# Equus caballus ICAM3 (intercellular adhesion molecule 3) [ENSECAP00000022282]

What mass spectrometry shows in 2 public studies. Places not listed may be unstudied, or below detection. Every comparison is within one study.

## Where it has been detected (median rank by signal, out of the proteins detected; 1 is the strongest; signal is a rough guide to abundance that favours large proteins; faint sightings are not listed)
- blood serum — #50 of 110 (1 study)
- right atrium — #1300 of 4800 (1 study)
- left atrium — #1200 of 4500 (1 study)
- right ventricle — #1400 of 4600 (1 study)
- left ventricle — #1400 of 4500 (1 study)